## fancl (FA complementation group L L homeolog), Xenopus laevis

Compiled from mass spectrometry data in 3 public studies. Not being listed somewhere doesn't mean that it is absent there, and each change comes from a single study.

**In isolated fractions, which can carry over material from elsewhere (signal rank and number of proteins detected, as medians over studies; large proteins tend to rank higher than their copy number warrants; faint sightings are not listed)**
- egg extract, chromatin	rank 88 of 1200 (1 study)

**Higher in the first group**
- chromatin-bound proteins from sperm chromatin incubated in Xenopus laevis egg extract; UV-C (2000 J/m2) treated vs untreated sperm chromatin, both in mock-depleted extract: 1.6× (n=4)

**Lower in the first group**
- chromatin-bound proteins from sperm chromatin incubated in Xenopus laevis egg extract; Polk depletion vs mock depletion, on UV-C treated sperm chromatin: 11× (n=4)

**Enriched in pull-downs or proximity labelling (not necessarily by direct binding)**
- antibody pull-downs from Xenopus laevis egg extract; SCAI-N antibody pull-down vs control IgG: quantified only in SCAI-N (n=4)
- antibody pull-downs from Xenopus laevis egg extract; SCAI-C antibody pull-down vs control IgG: quantified only in SCAI-C (n=4)
- DNA-bead pull-downs from Xenopus laevis egg extract; DNA beads vs control: 3.7× (n=4)